**CTNNB1, Catenin beta 1 in Sus scrofa**

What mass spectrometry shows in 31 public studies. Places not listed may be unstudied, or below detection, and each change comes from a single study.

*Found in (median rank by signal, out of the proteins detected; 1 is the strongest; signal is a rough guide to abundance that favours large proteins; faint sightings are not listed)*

* anterior pituitary cells; #220 of 6400 (1 study)
* lung upper lobe; #310 of 2900 (1 study)
* bladder urothelium; #140 of 490 (1 study)
* lung lower lobe; #350 of 3200 (1 study)
* kidney; #370 of 3300 (1 study)
* caudate nucleus; #450 of 5100 (1 study)
* pancreatic ductal organoids; #580 of 8300 (1 study)
* endometrium; #460 of 5100 (1 study)
* right ventricle; #460 of 5000 (1 study)
* stomach pylorus; #370 of 3000 (1 study)
* left ventricle; #500 of 5000 (1 study)
* pancreas; #600 of 6500 (2 studies, 550 to 660)
* jejunum; #440 of 3500 (1 study)
* cecum; #450 of 3500 (1 study)
* heart left ventricle; #380 of 2400 (2 studies, 260 to 500)
* left atrium; #580 of 5200 (1 study)
* cerebral cortex; #550 of 4600 (1 study)
* lung; #560 of 4600 (1 study)
* lung; #570 of 4200 (2 studies, 310 to 820)
* duodenum; #550 of 3500 (1 study)
* stomach fundus; #460 of 2400 (1 study)
* right atrium; #710 of 5200 (1 study)
* glomerulus; #380 of 1400 (1 study)
* distal colon; #590 of 3200 (1 study)
* ileum; #620 of 3300 (1 study)
* pituitary gland; #1000 of 6400 (1 study)
* heart; #480 of 1400 (1 study)
* IPEC-J2 cells; #640 of 2000 (1 study)
* proximal colon; #850 of 3500 (1 study)
* liver; #1000 of 3700 (2 studies, 640 to 1400)
* vocal fold; #660 of 1600 (1 study)
* granulosa cells; #1200 of 4300 (1 study)
* IPEC-J2 cells (Sus scrofa with Salmonella enterica); #850 of 2100 (1 study)
* heart; #910 of 2400 (1 study)
* artery; #1000 of 2100 (1 study)
* breast; #1200 of 2200 (1 study)
* airway leukocytes; #1400 of 2400 (1 study)
* skeletal muscle; #1800 of 3000 (1 study)
* longissimus dorsi muscle; #2300 of 5100 (1 study)

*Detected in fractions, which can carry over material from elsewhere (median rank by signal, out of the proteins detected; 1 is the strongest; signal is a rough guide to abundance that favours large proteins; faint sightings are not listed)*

* gastric parietal cells, stimulation-associated vesicles; #47 of 2400 (1 study)
* heart, extracellular matrix; #40 of 530 (1 study)
* gastric parietal cells, tubulovesicles; #93 of 2400 (1 study)
* stomach, decellularized extracellular matrix; #160 of 660 (1 study)
* artery, decellularized extracellular matrix; #520 of 2400 (1 study)

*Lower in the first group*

* longissimus dorsi muscle of large-body Lijiang pigs | 6 months vs 0 months old, large-body Lijiang pigs | 1.8-fold (n=3)